## SAOUHSC_02529 Glyoxalase-like_dom domain-containing protein in Staphylococcus aureus

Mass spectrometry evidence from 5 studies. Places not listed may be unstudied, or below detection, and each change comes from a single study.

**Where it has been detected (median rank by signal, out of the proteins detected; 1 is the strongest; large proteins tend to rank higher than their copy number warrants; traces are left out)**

* cultured cells [rank 970 of 1600 (4 studies, 930 to 1100)]

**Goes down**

* Staphylococcus aureus USA300 JE2 strains grown in Mueller-Hinton broth; monensin-resistant mutant 2 vs susceptible parent strain: 1.5-fold (n=2)
* Staphylococcus aureus USA300 JE2 strains grown in Mueller-Hinton broth; monensin-resistant mutant 3 vs susceptible parent strain: 1.4-fold (n=2)
* Staphylococcus aureus USA300 JE2 strains grown in Mueller-Hinton broth; monensin-resistant mutant 4 vs susceptible parent strain: 1.4-fold (n=2)